PIK3C2A, Phosphatidylinositol 4-phosphate 3-kinase C2 domain-containing subunit alpha in Homo sapiens (entries 1 to 202 of 607)

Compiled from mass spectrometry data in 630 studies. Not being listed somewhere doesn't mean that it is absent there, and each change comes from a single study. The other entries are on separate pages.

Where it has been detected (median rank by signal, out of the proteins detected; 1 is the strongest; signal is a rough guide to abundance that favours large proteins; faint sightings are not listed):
- anterior lens capsule | no. 210 of 5500 (1 study)
- K029A cells | no. 260 of 6600 (1 study)
- cultured breast cell line | no. 410 of 6900 (1 study)
- NCI-H929 cells | no. 670 of 8500 (1 study)
- A549 cells (Homo sapiens with Simian adenovirus Y25 with Severe acute respiratory syndrome coronavirus 2) | no. 590 of 6400 (1 study)
- HFFF2 cells (Homo sapiens with Human betaherpesvirus 5) | no. 660 of 6800 (1 study)
- MEL202 R625G-DEG cells | no. 810 of 7900 (1 study)
- embryoid bodies | no. 790 of 7200 (1 study)
- BT-20 cells | no. 860 of 8100 (1 study)
- dermal microvascular endothelial cells | no. 870 of 6700 (2 studies, 360 to 1400)
- urothelial cells | no. 930 of 7500 (1 study)
- urothelial cells (Homo sapiens with BK polyomavirus) | no. 940 of 7500 (1 study)
- LM2 cells | no. 980 of 7400 (1 study)
- fibroblasts (Homo sapiens with human cytomegalovirus) | no. 960 of 6600 (1 study)
- renal proximal tubular epithelial cells (Homo sapiens with BK polyomavirus) | no. 1000 of 7500 (1 study)
- A549-hACE2 cells | no. 1000 of 6700 (1 study)
- renal proximal tubular epithelial cells | no. 1100 of 7500 (1 study)
- ARPE-19 cells | no. 1100 of 8300 (1 study)
- NIH:OVCAR-3 cells | no. 870 of 4900 (1 study)
- embryonic stem cells | no. 1100 of 7200 (5 studies, 660 to 3900)
- A549-hACE2 cells (Homo sapiens with Severe acute respiratory syndrome coronavirus 2) | no. 1000 of 6700 (1 study)
- iPSC-derived retinal pigment epithelium | no. 1100 of 7600 (1 study)
- A-498 cells | no. 1100 of 7400 (1 study)
- NCI-H1568 cells | no. 1100 of 7200 (1 study)
- TIG-3 cells | no. 1100 of 6700 (1 study)
- SNU-C5 cells (Homo sapiens with Escherichia coli) | no. 1300 of 9100 (1 study)
- HCCLM3 cells | no. 1100 of 5800 (1 study)
- low-grade serous ovarian cancer cells | no. 830 of 3400 (1 study)
- HFFF-TERT fibroblasts (Homo sapiens with Human betaherpesvirus 5) | no. 1200 of 7000 (2 studies, 960 to 1500)
- T-REx-293 cells | no. 1400 of 8900 (1 study)
- kidney tubular epithelial cells | no. 1500 of 9200 (1 study)
- SNU-C5 cells | no. 1400 of 8000 (1 study)
- fibroblasts (Homo sapiens with Murine respirovirus) | no. 1400 of 7300 (1 study)
- D283 Med cells | no. 1600 of 9600 (1 study)
- fibroblasts (Homo sapiens with Human betaherpesvirus 5) | no. 1300 of 6900 (1 study)
- HaCaT cells (Homo sapiens with Human alphaherpesvirus 1) | no. 1300 of 5800 (1 study)
- mesangial cells | no. 1400 of 6800 (1 study)
- metastatic pancreatic ductal adenocarcinoma tumor | no. 1400 of 7000 (1 study)
- liver sinusoidal endothelial cells | no. 1400 of 6800 (1 study)
- coronary artery smooth muscle cells | no. 1100 of 4000 (1 study)
- SNU-423 cells | no. 1400 of 6600 (1 study)
- ES-2 cells | no. 1200 of 4800 (1 study)
- OVSAHO cells | no. 1200 of 5000 (1 study)
- OCI-Ly1 cells | no. 1500 of 7900 (1 study)
- IGROV1 cells | no. 1300 of 5200 (1 study)
- Calu-3 cells (Homo sapiens with Severe acute respiratory syndrome coronavirus 2) | no. 1500 of 7400 (4 studies, 790 to 3100)
- stem cell-derived cerebral organoids | no. 1300 of 5600 (1 study)
- retinal pigment epithelium | no. 1500 of 7100 (1 study)
- CaOV3 cells | no. 1300 of 5000 (1 study)
- osteosarcoma cells | no. 1500 of 7100 (1 study)
- foreskin fibroblasts | no. 1600 of 7200 (1 study)
- OV81.2 cells | no. 1600 of 7200 (1 study)
- cervical squamous cell carcinoma cells | no. 1500 of 6300 (1 study)
- HFFF2 cells | no. 1500 of 6700 (1 study)
- bone marrow mesenchymal stem cells | no. 1600 of 7100 (1 study)
- Hep3B2.1-7 cells | no. 1500 of 6600 (1 study)
- mesenchymal stem cells | no. 1600 of 6900 (2 studies, 1400 to 1700)
- Panc 10.05 cells | no. 1400 of 5500 (1 study)
- fibroblasts | no. 1600 of 7300 (3 studies, 1500 to 3800)
- THP-1 macrophages (Homo sapiens with Vaccinia virus) | no. 1600 of 7200 (1 study)
- MRC-5 cells (Homo sapiens with Simian adenovirus Y25 with Severe acute respiratory syndrome coronavirus 2) | no. 1500 of 5900 (1 study)
- KURAMOCHI cells | no. 1400 of 5100 (1 study)
- MRC-5 cells | no. 1500 of 5900 (1 study)
- umbilical vein endothelial cells | no. 1500 of 5900 (3 studies, 1300 to 3600)
- SK-MEL-28 cells | no. 2100 of 11000 (1 study)
- cardiac endothelial cells | no. 1800 of 8400 (1 study)
- aortic endothelial cells | no. 1600 of 6100 (2 studies, 990 to 2100)
- tumor pericytes | no. 1500 of 5600 (1 study)
- LS180 cells | no. 2200 of 11000 (1 study)
- 1321N1 cells | no. 2200 of 11000 (1 study)
- kidney endothelial cells | no. 1900 of 8500 (1 study)
- giant cell tumor of bone cells | no. 1700 of 7000 (1 study)
- SUM159PT cells | no. 1600 of 6000 (4 studies, 1500 to 2600)
- SU.86.86 cells | no. 1900 of 7900 (1 study)
- H9 embryonic stem cells | no. 1400 of 4600 (1 study)
- lung microvascular endothelial cells | no. 1400 of 4600 (1 study)
- testis | no. 1300 of 3900 (2 studies, 420 to 2200)
- OVCAR-3 cells | no. 2000 of 8700 (2 studies, 1400 to 2600)
- brain microvascular endothelial cells | no. 1500 of 4900 (5 studies, 1100 to 2100)
- N/TERT-1 keratinocytes | no. 1800 of 6900 (1 study)
- articular chondrocytes | no. 1800 of 7200 (1 study)
- mammary xenograft tumor (Homo sapiens with Mus musculus) | no. 1900 of 8100 (1 study)
- pancreatic cancer cells | no. 1700 of 6300 (3 studies, 500 to 4000)
- Huh7 cells (Homo sapiens with SARS coronavirus) | no. 1800 of 6500 (1 study)
- NB1 cells | no. 2000 of 8300 (2 studies, 710 to 3400)
- brain endothelial cells | no. 2100 of 8500 (1 study)
- CHME3 cells | no. 1400 of 3800 (1 study)
- lung endothelial cells | no. 2100 of 8500 (1 study)
- SKOV3-IP1 cells | no. 1800 of 6300 (1 study)
- SCC13 cells | no. 1500 of 4400 (1 study)
- endothelial cells | no. 1500 of 4300 (1 study)
- SK-OV-3 cells | no. 1600 of 4900 (2 studies, 900 to 2300)
- osteoblasts | no. 2000 of 7100 (1 study)
- U2OS cells | no. 1900 of 6700 (11 studies, middle half 1200 to 2900)
- HT-29 cells | no. 2000 of 7500 (5 studies, 730 to 2700)
- T24 cells | no. 2100 of 7700 (2 studies, 1100 to 3100)
- KYSE-270 cells | no. 2200 of 8300 (1 study)
- VCaP cells | no. 2000 of 7100 (1 study)
- JHOC-5 cells | no. 2000 of 6900 (2 studies, 1100 to 2900)
- iPSC-derived cardiac cells | no. 2000 of 6800 (1 study)
- MDA-MB-231-LM2 cells | no. 1800 of 5600 (1 study)
- hCMEC/D3 cells | no. 1800 of 5500 (2 studies, 1600 to 2000)
- HaCaT cells | no. 2300 of 8400 (3 studies, 1200 to 2400)
- AsPC-1 cells | no. 2000 of 6700 (1 study)
- tumor | no. 2000 of 6200 (1 study)
- MCF7 and T47D cells | no. 2100 of 7400 (1 study)
- HFFF-TERT fibroblasts | no. 2100 of 6900 (2 studies, 1800 to 2400)
- enteroids | no. 2000 of 6300 (1 study)
- proximal tubular epithelial cells | no. 2000 of 6400 (1 study)
- colon organoids | no. 1900 of 5400 (2 studies, 1300 to 2400)
- liver endothelial cells | no. 2300 of 8400 (1 study)
- placenta barrier model | no. 2100 of 7000 (1 study)
- EA.hy926 cells | no. 2300 of 7900 (2 studies, 1800 to 2700)
- JJN-3 cells | no. 2400 of 8400 (1 study)
- A2780 cells | no. 2200 of 7300 (3 studies, 850 to 3400)
- COR-L24 cells | no. 2400 of 8500 (1 study)
- induced pluripotent stem cells | no. 2200 of 7700 (15 studies, middle half 1400 to 2600)
- blood outgrowth endothelial cells | no. 2400 of 8300 (1 study)
- soleus muscle | no. 2000 of 5800 (1 study)
- KM12L4a cells | no. 2000 of 5600 (1 study)
- RCC4 cells | no. 2100 of 6300 (1 study)
- cancer cell lines | no. 2200 of 6900 (2 studies, 1500 to 2900)
- HFFF-TERT fibroblasts (Homo sapiens with Vaccinia virus) | no. 2200 of 6900 (2 studies, 1800 to 2600)
- HEK293A cells | no. 1800 of 4400 (1 study)
- Caco-2 cells (Homo sapiens with Severe acute respiratory syndrome coronavirus 2) | no. 1900 of 5100 (4 studies, 1400 to 2300)
- astrocytes | no. 2000 of 5600 (1 study)
- cholangiocytes | no. 2300 of 7500 (1 study)
- cultured cancer cells | no. 2500 of 8300 (1 study)
- 293T cells | no. 2400 of 7600 (1 study)
- 293T cells (Homo sapiens with Severe acute respiratory syndrome coronavirus 2) | no. 2400 of 7600 (1 study)
- hESC-derived organoids | no. 2300 of 7200 (1 study)
- sperm | no. 2300 of 6800 (2 studies, 1900 to 2600)
- RKO cells | no. 2300 of 7000 (5 studies, 1100 to 2300)
- GAMG cells | no. 2300 of 7000 (2 studies, 2200 to 2400)
- iPSC-derived midbrain progenitor cells | no. 2200 of 6700 (1 study)
- OE33 cells | no. 2000 of 5500 (1 study)
- PEO1 cells | no. 2200 of 6300 (1 study)
- Patu-T cells | no. 1500 of 2800 (1 study)
- HUVEC | no. 2200 of 6500 (5 studies, 1400 to 2700)
- intestinal epithelial cell monolayers | no. 2100 of 5500 (1 study)
- astrocytes (Homo sapiens with Human immunodeficiency virus 1 with Severe acute respiratory syndrome coronavirus 2) | no. 2100 of 5600 (1 study)
- A549 cells (Homo sapiens with Influenza B virus) | no. 2000 of 5300 (1 study)
- NALM-6 cells | no. 2500 of 8100 (1 study)
- astrocytes (Homo sapiens with Severe acute respiratory syndrome coronavirus 2) | no. 2100 of 5600 (1 study)
- Caco-2 cells | no. 2100 of 5200 (5 studies, 1500 to 2800)
- trophectoderm-like cells | no. 2700 of 8600 (1 study)
- HAP1 cells | no. 2400 of 7100 (11 studies, middle half 2000 to 3300)
- OV231 cells | no. 2400 of 7200 (1 study)
- kidney tubulointerstitium | no. 2400 of 6800 (1 study)
- cancer-associated fibroblasts | no. 2400 of 6700 (2 studies, 2200 to 2500)
- lentoid bodies | no. 2700 of 8700 (1 study)
- hepatic stellate cells | no. 2300 of 6400 (1 study)
- colorectal cancer organoids | no. 2300 of 6300 (2 studies, 2000 to 2700)
- hTERT RPE-1 cells | no. 2600 of 7800 (2 studies, 1600 to 3600)
- Huh7 cells | no. 2500 of 7400 (9 studies, middle half 2100 to 2900)
- Calu-3 cells | no. 2500 of 7400 (2 studies, 2000 to 3000)
- SH-SY5Y cells | no. 2600 of 8000 (10 studies, middle half 2200 to 3400)
- coronary artery endothelial cells | no. 2000 of 4800 (1 study)
- SW1710 cells | no. 1500 of 2500 (1 study)
- QBI-293 cells | no. 2500 of 7000 (1 study)
- myocardium | no. 2300 of 6000 (1 study)
- THP-1 macrophages | no. 2400 of 6300 (2 studies, 1700 to 3000)
- A549 cells | no. 2500 of 6900 (21 studies, middle half 1900 to 3000)
- SW1990 cells | no. 2500 of 7000 (1 study)
- iPSC-derived neuronal cells | no. 2600 of 7600 (1 study)
- HFFF-TERT fibroblasts (Homo sapiens with human cytomegalovirus) | no. 2300 of 5800 (1 study)
- AGS cells | no. 2200 of 5300 (3 studies, 1900 to 3000)
- iPSC-derived astrocytes (Homo sapiens with JC polyomavirus) | no. 2600 of 7600 (1 study)
- blastocyst | no. 2300 of 5800 (1 study)
- MD55A3 cells | no. 2700 of 7700 (1 study)
- Flp-In 293 cells | no. 2700 of 7700 (1 study)
- iPS cells | no. 1900 of 3800 (4 studies, 1700 to 2200)
- A549 cells (Homo sapiens with Human adenovirus C serotype 5) | no. 2300 of 5600 (1 study)
- NCI-H660 cells | no. 3000 of 9500 (1 study)
- Huh7 cells (Homo sapiens with Severe acute respiratory syndrome coronavirus 2) | no. 2400 of 5900 (2 studies, 2100 to 2600)
- WM239A cells | no. 2600 of 7200 (1 study)
- OVCAR-8 cells | no. 2500 of 6300 (2 studies, 1300 to 3700)
- HEK293T cells (Homo sapiens with Severe acute respiratory syndrome coronavirus 2) | no. 2200 of 5200 (1 study)
- SW620 cells | no. 2600 of 6800 (3 studies, 930 to 2900)
- skin-derived mast cells | no. 2000 of 4100 (1 study)
- Huh7 cells (Homo sapiens with MERS coronavirus) | no. 2600 of 6900 (1 study)
- MCF10A cells | no. 2700 of 7200 (5 studies, 1300 to 3900)
- trophoblast stem cells | no. 2300 of 5200 (2 studies, 1900 to 2700)
- Ishikawa cells | no. 2600 of 6800 (1 study)
- LNCaP AI cells | no. 2600 of 6700 (1 study)
- SK-BR-3 cells | no. 2400 of 5700 (2 studies, 1500 to 3300)
- valve interstitial cells | no. 2800 of 7600 (1 study)
- white matter | no. 2700 of 6900 (1 study)
- KBM-7 cells | no. 2800 of 7500 (1 study)
- TT cells | no. 2900 of 8100 (1 study)
- ChiPS4 cells | no. 2000 of 3900 (1 study)
- A549 cells (Homo sapiens with Influenza A virus) | no. 2700 of 7100 (4 studies, 1600 to 3300)
- bone marrow plasma cells | no. 2500 of 5900 (1 study)
- temporal cortex | no. 2400 of 5300 (1 study)
- iPSC-derived cardiomyocytes | no. 3000 of 8600 (2 studies, 2800 to 3200)
- intestinal organoid monolayers (Homo sapiens with microbial community) | no. 2600 of 6300 (1 study)
- colon cancer cells | no. 2600 of 6100 (1 study)
- glioma stem cells | no. 2700 of 7000 (3 studies, 1600 to 3400)
- LS1034 cells | no. 2900 of 7900 (1 study)
- 1BR3-hTERT cells | no. 2800 of 7400 (1 study)
- PSN1 cells | no. 3100 of 8900 (1 study)
- skin fibroblasts | no. 2500 of 5700 (3 studies, 2200 to 5200)